**T-box transcription factor TBX6 (Tbx6) in Mus musculus**

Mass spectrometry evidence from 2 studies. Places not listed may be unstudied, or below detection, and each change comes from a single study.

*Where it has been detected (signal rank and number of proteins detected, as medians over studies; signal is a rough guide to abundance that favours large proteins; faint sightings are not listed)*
posterior presomitic mesoderm | rank 2100 of 7400 (1 study)
anterior presomitic mesoderm | rank 2400 of 7500 (1 study)
somites | rank 5100 of 7800 (1 study)

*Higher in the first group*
96 h vs 0 h, in mouse embryonic stem cell-derived gastruloids: quantified only in 96 h (n=3)

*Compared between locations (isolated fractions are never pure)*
somites vs anterior PSM at timepoint 2, in Mus musculus: 7.8-fold lower (n=4)
somites vs anterior PSM at timepoint 3, in Mus musculus: 8-fold lower (n=4)